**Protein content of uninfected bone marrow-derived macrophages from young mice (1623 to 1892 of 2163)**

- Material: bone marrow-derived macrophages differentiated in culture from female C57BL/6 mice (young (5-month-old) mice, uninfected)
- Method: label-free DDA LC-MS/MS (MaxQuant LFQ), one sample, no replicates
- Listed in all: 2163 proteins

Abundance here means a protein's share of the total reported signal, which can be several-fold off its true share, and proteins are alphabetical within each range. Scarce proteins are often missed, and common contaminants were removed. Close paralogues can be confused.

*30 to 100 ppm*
Acetoacetyl-CoA synthetase (Aacs) [Q9D2R0]; AP2-associated protein kinase 1 (Aak1) [Q3UHJ0]; Multidrug resistance-associated protein 1 (Abcc1) [O35379]; ATP-binding cassette sub-family D member 1 (Abcd1) [P48410]; ATP-binding cassette sub-family D member 3 (Abcd3) [P55096]; ATP-binding cassette sub-family F member 2 (Abcf2) [Q99LE6]; BRISC complex subunit Abraxas 2 (Abraxas2) [Q3TCJ1]; Isobutyryl-CoA dehydrogenase, mitochondrial (Acad8) [Q9D7B6]; Complex I assembly factor ACAD9, mitochondrial (Acad9) [Q8JZN5]; Long-chain-fatty-acid--CoA ligase 5 (Acsl5) [Q8JZR0]; Acylphosphatase-1 (Acyp1) [P56376]; Afadin (Afdn) [Q9QZQ1]; Arf-GAP domain and FG repeat-containing protein 2 (Agfg2) [Q80WC7].
S-adenosylhomocysteine hydrolase-like protein 1 (Ahcyl1) [Q80SW1]; AH receptor-interacting protein (Aip) [O08915]; RAC-alpha serine/threonine-protein kinase (Akt1) [P31750]; Alpha-1,3/1,6-mannosyltransferase ALG2 (Alg2) [Q9DBE8]; Serine/threonine-protein phosphatase 6 regulatory ankyrin repeat subunit B (Ankrd44) [B2RXR6]; AP-1 complex subunit sigma-1A (Ap1s1) [P61967]; Apoptosis inhibitor 5 (Api5) [O35841]; MICOS complex subunit Mic27 (Apool) [Q78IK4]; Rho GTPase-activating protein 30 (Arhgap30) [Q640N3]; Rho guanine nucleotide exchange factor 6 (Arhgef6) [Q8K4I3]; ADP-ribosylation factor-like protein 2 (Arl2) [Q9D0J4]; Armadillo repeat-containing X-linked protein 3 (Armcx3) [Q8BHS6]; Asparagine synthetase [glutamine-hydrolyzing] (Asns) [Q61024].
Sarcoplasmic/endoplasmic reticulum calcium ATPase 3 (Atp2a3) [Q64518]; V-type proton ATPase subunit S1 (Atp6ap1) [Q9R1Q9]; V-type proton ATPase subunit d 2 (Atp6v0d2) [Q80SY3]; Ataxin-2-like protein (Atxn2l) [Q7TQH0]; D-beta-hydroxybutyrate dehydrogenase, mitochondrial (Bdh1) [Q80XN0]; BolA-like protein 1 (Bola1) [Q9D8S9]; Lys-63-specific deubiquitinase BRCC36 (Brcc3) [P46737]; Mitotic checkpoint protein BUB3 (Bub3) [Q9WVA3]; C5a anaphylatoxin chemotactic receptor 1 (C5ar1) [P30993]; Caspase-3 (Casp3) [P70677]; Carbonyl reductase [NADPH] 1 (Cbr1) [P48758]; Cyclin-Y (Ccny) [Q8BGU5]; Monocyte differentiation antigen CD14 (Cd14) [P10810].
Cell surface glycoprotein CD200 receptor 1 (Cd200r1) [Q9ES57]; Serine/threonine-protein kinase MRCK beta (Cdc42bpb) [Q7TT50]; CDK5 regulatory subunit-associated protein 3 (Cdk5rap3) [Q99LM2]; Phosphatidate cytidylyltransferase 2 (Cds2) [Q99L43]; Cofilin-2 (Cfl2) [P45591]; MICOS complex subunit Mic25 (Chchd6) [Q91VN4]; Charged multivesicular body protein 2b (Chmp2b) [Q8BJF9]; CDGSH iron-sulfur domain-containing protein 1 (Cisd1) [Q91WS0]; Cytoskeleton-associated protein 4 (Ckap4) [Q8BMK4]; Protein canopy homolog 4 (Cnpy4) [Q8BQ47]; COMM domain-containing protein 1 (Commd1) [Q8K4M5]; COMM domain-containing protein 2 (Commd2) [Q8BXC6]; COP9 signalosome complex subunit 3 (Cops3) [O88543].
COP9 signalosome complex subunit 8 (Cops8) [Q8VBV7]; Coronin-2A (Coro2a) [Q8C0P5]; Cleavage and polyadenylation specificity factor subunit 6 (Cpsf6) [Q6NVF9]; Crk-like protein (Crkl) [P47941]; Quinone oxidoreductase (Cryz) [P47199]; Casein kinase II subunit alpha' (Csnk2a2) [O54833]; Catenin delta-1 (Ctnnd1) [P30999]; Dipeptidyl peptidase 1 (Ctsc) [P97821]; Protein CutA (Cuta) [Q9CQ89]; Spliceosome-associated protein CWC15 homolog (Cwc15) [Q9JHS9]; Cytohesin-4 (Cyth4) [Q80YW0]; Diacylglycerol lipase-beta (Daglb) [Q91WC9]; Nucleolar RNA helicase 2 (Ddx21) [Q9JIK5].
ATP-dependent RNA helicase DDX3Y (Ddx3y) [Q62095]; Deoxyribose-phosphate aldolase (Dera) [Q91YP3]; Dihydrofolate reductase (Dhfr) [P00375]; Protein diaphanous homolog 2 (Diaph2) [O70566]; Disks large-associated protein 4 (Dlgap4) [B1AZP2]; DnaJ heat shock protein family (Hsp40) member C13 (Dnajc13) [G3X922]; DnaJ homolog subfamily C member 5 (Dnajc5) [P60904]; DnaJ homolog subfamily C member 8 (Dnajc8) [Q6NZB0]; Dedicator of cytokinesis protein 10 (Dock10) [Q8BZN6]; Dedicator of cytokinesis protein 11 (Dock11) [A2AF47]; Dolichol-phosphate mannosyltransferase subunit 1 (Dpm1) [O70152]; Developmentally-regulated GTP-binding protein 2 (Drg2) [Q9QXB9]; Delta(3,5)-Delta(2,4)-dienoyl-CoA isomerase, mitochondrial (Ech1) [O35459].
Enoyl-CoA delta isomerase 1, mitochondrial (Eci1) [P42125]; Enhancer of mRNA-decapping protein 4 (Edc4) [Q3UJB9]; Endothelial differentiation-related factor 1 (Edf1) [Q9JMG1]; Eukaryotic translation elongation factor 1 epsilon-1 (Eef1e1) [Q9D1M4]; 116 kDa U5 small nuclear ribonucleoprotein component (Eftud2) [O08810]; ER membrane protein complex subunit 3 (Emc3) [Q99KI3]; Endoplasmic reticulum membrane protein complex subunit 7 (Emc7) [Q9EP72]; Persulfide dioxygenase ETHE1, mitochondrial (Ethe1) [Q9DCM0]; Exocyst complex component 4 (Exoc4) [O35382]; FAS-associated factor 2 (Faf2) [Q3TDN2]; Protein FAM136A (Fam136a) [Q9CR98]; Protein FAM3C (Fam3c) [Q91VU0]; Low affinity immunoglobulin gamma Fc region receptor II (Fcgr2) [P08101].
Four and a half LIM domains protein 3 (Fhl3) [Q9R059]; H/ACA ribonucleoprotein complex subunit 1 (Gar1) [Q9CY66]; Glutamine amidotransferase-like class 1 domain-containing protein 1 (Gatd1) [Q8BFQ8]; Glutamate--cysteine ligase catalytic subunit (Gclc) [P97494]; Glutamine--fructose-6-phosphate aminotransferase [isomerizing] 1 (Gfpt1) [P47856]; ADP-ribosylation factor-binding protein GGA1 (Gga1) [Q8R0H9]; ADP-ribosylation factor-binding protein GGA2 (Gga2) [Q6P5E6]; PDZ domain-containing protein GIPC1 (Gipc1) [Q9Z0G0]; Predicted pseudogene 5478 (Gm5478) [A0A2R8VHP3]; Mannose-1-phosphate guanylyltransferase regulatory subunit alpha (Gmppa) [Q922H4]; GMP synthase [glutamine-hydrolyzing] (Gmps) [Q3THK7]; Beta-adrenergic receptor kinase 1 (Grk2) [Q99MK8]; Hydroxyacylglutathione hydrolase, mitochondrial (Hagh) [Q99KB8].
Host cell factor 1 (Hcfc1) [Q61191]; Tyrosine-protein kinase HCK (Hck) [P08103]; 3-hydroxyisobutyryl-CoA hydrolase, mitochondrial (Hibch) [Q8QZS1]; Heterogeneous nuclear ribonucleoprotein D-like (Hnrnpdl) [Q9Z130]; Heterogeneous nuclear ribonucleoprotein L-like (Hnrnpll) [Q921F4]; Inactive hydroxysteroid dehydrogenase-like protein 1 (Hsdl1) [Q8BTX9]; Heat shock protein 105 kDa (Hsph1) [Q61699]; Protein HTATIP2 (Htatip2) [Q9Z2G9]; Intercellular adhesion molecule 1 (Icam1) [P13597]; Interferon-activable protein 204 (Ifi204/Ifi211) [P0DOV2]; Immunoglobulin-binding protein 1 (Igbp1) [Q61249]; Interleukin enhancer-binding factor 3 (Ilf3) [Q9Z1X4]; 2-hydroxyacyl-CoA lyase 2 (Ilvbl) [Q8BU33].
Protein IMPACT (Impact) [O55091]; Importin-7 (Ipo7) [Q9EPL8]; Integrin beta-3 (Itgb3) [O54890]; Kinesin light chain 1 (Klc1) [O88447]; Importin subunit alpha-7 (Kpna6) [O35345]; L-lactate dehydrogenase B chain (Ldhb) [P16125]; LIM domain-containing protein 1 (Limd1) [Q9QXD8]; U6 snRNA-associated Sm-like protein LSm4 (Lsm4) [Q9QXA5]; Lumican (Lum) [P51885]; T-lymphocyte surface antigen Ly-9 (Ly9) [Q01965]; Beta-mannosidase (Manba) [Q8K2I4]; Microtubule-associated protein 1S (Map1s) [Q8C052]; Dual specificity mitogen-activated protein kinase kinase 2 (Map2k2) [Q63932].
Dual specificity mitogen-activated protein kinase kinase 3 (Map2k3) [O09110]; Membrane-bound acylglycerophosphatidylinositol O-acyltransferase MBOAT7 (Mboat7) [Q8CHK3]; Induced myeloid leukemia cell differentiation protein Mcl-1 homolog (Mcl1) [P97287]; DNA replication licensing factor MCM3 (Mcm3) [P25206]; Malignant T-cell-amplified sequence 1 (Mcts1) [Q9DB27]; NAD-dependent malic enzyme, mitochondrial (Me2) [Q99KE1]; Methionine aminopeptidase 1 (Metap1) [Q8BP48]; Macrophage metalloelastase (Mmp12) [P34960]; Mannosyl-oligosaccharide glucosidase (Mogs) [Q80UM7]; Mannose-P-dolichol utilization defect 1 protein (Mpdu1) [Q9R0Q9]; 5-formyltetrahydrofolate cyclo-ligase (Mthfsl) [Q8R1G5]; Metaxin-1 (Mtx1) [P47802]; Unconventional myosin-XVIIIa (Myo18a) [Q9JMH9].
NEDD8-activating enzyme E1 regulatory subunit (Nae1) [Q8VBW6]; ATP-dependent (S)-NAD(P)H-hydrate dehydratase (Naxd) [Q9CZ42]; NADH dehydrogenase [ubiquinone] 1 alpha subcomplex subunit 5 (Ndufa5) [Q9CPP6]; NADH dehydrogenase [ubiquinone] 1 alpha subcomplex subunit 8 (Ndufa8) [Q9DCJ5]; NADH dehydrogenase [ubiquinone] 1 beta subcomplex subunit 1 (Ndufb1) [P0DN34]; NADH dehydrogenase [ubiquinone] iron-sulfur protein 2, mitochondrial (Ndufs2) [Q91WD5]; NADH dehydrogenase [ubiquinone] iron-sulfur protein 3, mitochondrial (Ndufs3) [Q9DCT2]; Ubiquitin-like protein NEDD8 (Nedd8) [P29595]; Serine/threonine-protein kinase Nek7 (Nek7) [Q9ES74]; Serine/threonine-protein kinase Nek9 (Nek9) [Q8K1R7]; NFU1 iron-sulfur cluster scaffold homolog, mitochondrial (Nfu1) [Q9QZ23]; NHL repeat-containing protein 3 (Nhlrc3) [Q8CCH2]; NIF3-like protein 1 (Nif3l1) [Q9EQ80].
Nischarin (Nisch) [Q80TM9]; Nucleoside diphosphate kinase 3 (Nme3) [Q9WV85]; Cytosolic purine 5'-nucleotidase (Nt5c2) [Q3V1L4]; Cytosolic Fe-S cluster assembly factor NUBP1 (Nubp1) [Q9R060]; NudC domain-containing protein 2 (Nudcd2) [Q9CQ48]; Bis(5'-nucleosyl)-tetraphosphatase [asymmetrical] (Nudt2) [P56380]; Nuclear mitotic apparatus protein 1 (Numa1) [E9Q7G0]; Nuclear pore glycoprotein p62 (Nup62) [Q63850]; 2'-5'-oligoadenylate synthase 1A (Oas1a) [P11928]; Protein odr-4 homolog (Odr4) [Q4PJX1]; Protein OS-9 (Os9) [Q8K2C7]; Paladin (Pald1) [P70261]; Poly [ADP-ribose] polymerase 1 (Parp1) [P11103].
Protein mono-ADP-ribosyltransferase PARP3 (Parp3) [Q3ULW8]; Propionyl-CoA carboxylase beta chain, mitochondrial (Pccb) [Q99MN9]; Choline-phosphate cytidylyltransferase A (Pcyt1a) [P49586]; Pyruvate dehydrogenase protein X component, mitochondrial (Pdhx) [Q8BKZ9]; Proline-, glutamic acid- and leucine-rich protein 1 (Pelp1) [Q9DBD5]; Profilin-2 (Pfn2) [Q9JJV2]; Pyroglutamyl-peptidase 1 (Pgpep1) [Q9ESW8]; Phosphatidylinositol 4-kinase type 2-alpha (Pi4k2a) [Q2TBE6]; Phosphatidylinositol 4,5-bisphosphate 3-kinase catalytic subunit gamma isoform (Pik3cg) [Q9JHG7]; Peptidyl-prolyl cis-trans isomerase NIMA-interacting 4 (Pin4) [Q9CWW6]; Cytosolic phospholipase A2 (Pla2g4a) [P47713]; Serum paraoxonase/arylesterase 2 (Pon2) [Q62086]; Serine/threonine-protein phosphatase 6 regulatory subunit 1 (Ppp6r1) [Q7TSI3].
Pre-mRNA-processing-splicing factor 8 (Prpf8) [Q99PV0]; Ribose-phosphate pyrophosphokinase 1 (Prps1) [Q9D7G0]; Phosphoribosyl pyrophosphate synthase-associated protein 2 (Prpsap2) [Q8R574]; Protein PRRC2C (Prrc2c) [Q3TLH4]; Phosphoserine aminotransferase (Psat1) [Q99K85]; Proteasome subunit beta type-10 (Psmb10) [O35955]; Tyrosine-protein phosphatase non-receptor type 12 (Ptpn12) [P35831]; Peptidyl-tRNA hydrolase 2, mitochondrial (Ptrh2) [Q8R2Y8]; Poly(U)-binding-splicing factor PUF60 (Puf60) [Q3UEB3]; Uncharacterized protein FLJ45252 homolog (Q6PIU9); Queuosine 5'-phosphate N-glycosylase/hydrolase (QNG1) [G3X8U3]; Rab11 family-interacting protein 5 (Rab11fip5) [Q8R361]; Rab GTPase-binding effector protein 1 (Rabep1) [O35551].
E3 SUMO-protein ligase RanBP2 (Ranbp2) [Q9ERU9]; Ran-binding protein 3 (Ranbp3) [Q9CT10]; Rap1 GTPase-GDP dissociation stimulator 1 (Rap1gds1) [E9Q912]; Ras-related protein Rap-2a (Rap2a) [Q80ZJ1]; RNA-binding protein 8A (Rbm8a) [Q9CWZ3]; Reticulocalbin-2 (Rcn2) [Q8BP92]; Retinol dehydrogenase 13 (Rdh13) [Q8CEE7]; Transcription factor p65 (Rela) [Q04207]; Receptor-interacting serine/threonine-protein kinase 1 (Ripk1) [Q60855]; Protein RUFY3 (Rufy3) [Q9D394]; Small COPII coat GTPase SAR1B (Sar1b) [Q9CQC9]; Ribosome maturation protein SBDS (Sbds) [P70122]; Sec1 family domain-containing protein 1 (Scfd1) [Q8BRF7].
SEC23-interacting protein (Sec23ip) [Q6NZC7]; SEC24 homolog C, COPII coat complex component (Sec24c) [A0A286YDI8]; Protein sel-1 homolog 1 (Sel1l) [Q9Z2G6]; Semaphorin-4D (Sema4d) [O09126]; Leukocyte elastase inhibitor (Serpinb9) [O08797]; Mitochondrial carnitine/acylcarnitine carrier protein (Slc25a20) [Q9Z2Z6]; Equilibrative nucleoside transporter 3 (Slc29a3) [Q99P65]; Solute carrier family 2, facilitated glucose transporter member 6 (Slc2a6) [Q3UDF0]; Solute carrier family 35 member F6 (Slc35f6) [Q8VE96]; Large neutral amino acids transporter small subunit 4 (Slc43a2) [Q8CGA3]; Choline transporter-like protein 1 (Slc44a1) [Q6X893]; Solute carrier family 66 member 3 (Slc66a3) [Q8C6U2]; Synaptosomal-associated protein 29 (Snap29) [Q9ERB0].
Sorting nexin-27 (Snx27) [Q3UHD6]; Sorting nexin-4 (Snx4) [Q91YJ2]; C-Jun-amino-terminal kinase-interacting protein 4 (Spag9) [Q58A65]; SLIT-ROBO Rho GTPase-activating protein 2 (Srgap2) [Q91Z67]; Signal recognition particle 14 kDa protein (Srp14) [P16254]; Serine/arginine repetitive matrix protein 1 (Srrm1) [Q52KI8]; Serrate RNA effector molecule homolog (Srrt) [Q99MR6]; Signal transducer and activator of transcription 1 (Stat1) [P42225]; Metalloreductase STEAP3 (Steap3) [Q8CI59]; Serine/threonine-protein kinase 24 (Stk24) [Q99KH8]; Striatin (Strn) [O55106]; Syntaxin-8 (Stx8) [O88983]; Activated RNA polymerase II transcriptional coactivator p15 (Sub1) [P11031].
Synaptojanin-1 (Synj1) [Q8CHC4]; TBC1 domain family member 13 (Tbc1d13) [Q8R3D1]; TBC1 domain family member 15 (Tbc1d15) [Q9CXF4]; Tubulin-specific chaperone D (Tbcd) [Q8BYA0]; Transcription elongation factor A protein 1 (Tcea1) [P10711]; Transferrin receptor protein 1 (Tfrc) [Q62351]; Thimet oligopeptidase (Thop1) [Q8C1A5]; Fructose-2,6-bisphosphatase TIGAR (Tigar) [Q8BZA9]; Mitochondrial import inner membrane translocase subunit Tim8 A (Timm8a1) [Q9WVA2]; Transmembrane emp24 domain-containing protein 3 (Tmed3) [Q78IS1]; Transmembrane emp24 domain-containing protein 5 (Tmed5) [Q9CXE7]; Transmembrane protein 106B (Tmem106b) [Q80X71]; Tensin-1 (Tns1) [E9Q0S6].
Mitochondrial import receptor subunit TOM70 (Tomm70) [Q9CZW5]; Nucleoprotein TPR (Tpr) [F6ZDS4]; Trafficking protein particle complex subunit 4 (Trappc4) [Q9ES56]; Triggering receptor expressed on myeloid cells 2 (Trem2) [Q99NH8]; NEDD8-activating enzyme E1 catalytic subunit (Uba3) [Q8C878]; Ubiquitin-conjugating enzyme E2 Z (Ube2z) [Q3UE37]; E3 ubiquitin-protein ligase UBR4 (Ubr4) [A2AN08]; UBX domain-containing protein 4 (Ubxn4) [Q8VCH8]; Ubiquitin carboxyl-terminal hydrolase isozyme L5 (Uchl5) [Q9WUP7]; UDP-glucose 6-dehydrogenase (Ugdh) [O70475]; Uridine 5'-monophosphate synthase (Umps) [P13439]; Ubiquitin carboxyl-terminal hydrolase 9X (Usp9x) [P70398]; Prefoldin subunit 3 (Vbp1) [P61759].
Vacuole membrane protein 1 (Vmp1) [Q99KU0]; Vacuolar protein sorting-associated protein 26C (Vps26c) [O35075]; Vacuolar protein sorting-associated protein 33A (Vps33a) [Q9D2N9]; Vacuolar protein-sorting-associated protein 36 (Vps36) [Q91XD6]; Vam6/Vps39-like protein (Vps39) [Q8R5L3]; Vacuolar protein sorting-associated protein 41 homolog (Vps41) [Q5KU39]; WD repeat-containing protein 5 (Wdr5) [P61965]; WD repeat-containing protein 81 (Wdr81) [Q5ND34]; Protein YIF1B (Yif1b) [Q9CX30]; Protein archease (Zbtb8os) [Q505B7].